Title: alkaline phosphatase (Alp1) in Drosophila melanogaster

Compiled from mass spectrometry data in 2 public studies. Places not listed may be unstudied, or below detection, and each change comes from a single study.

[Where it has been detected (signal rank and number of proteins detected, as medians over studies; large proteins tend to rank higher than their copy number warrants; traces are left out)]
  prepupa [rank 2300 of 6900 (1 study)]
  larva [rank 2100 of 5100 (2 studies, 760 to 3400)]

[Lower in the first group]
  POLγ exonuclease-deficient mtDNA mutator vs tamas wild-type control [whole third instar Drosophila melanogaster larvae]: 1.9-fold (n=4)
  heterozygous dilp1 mutation vs mtDNA mutator alone [whole third instar Drosophila melanogaster larvae]: 2-fold (n=4)